**CHLRE_17g745697v5, (1 of 3) PTHR12136 - STEROIDOGENIC ACUTE REGULATORY PROTEIN STAR in Chlamydomonas reinhardtii**

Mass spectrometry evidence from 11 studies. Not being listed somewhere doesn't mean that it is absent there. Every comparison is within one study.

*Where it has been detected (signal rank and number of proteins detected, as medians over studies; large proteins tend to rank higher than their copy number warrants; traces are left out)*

cultured cells: rank 1400 of 3000 (11 studies, middle half 950 to 1800)

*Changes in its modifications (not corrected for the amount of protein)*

S25 phosphorylation (CHLRE_17g745697v5): high light for 24 h vs normal light, in Chlamydomonas reinhardtii cells grown photoautotrophically in TP medium (strains CC-124, CC-125 and CC-4375 IFT46::YFP): 1.9-fold higher (n=12)
S9 phosphorylation (CHLRE_17g745697v5): high light for 24 h vs normal light, in Chlamydomonas reinhardtii cells grown photoautotrophically in TP medium (strains CC-124, CC-125 and CC-4375 IFT46::YFP): 1.8-fold higher (n=12)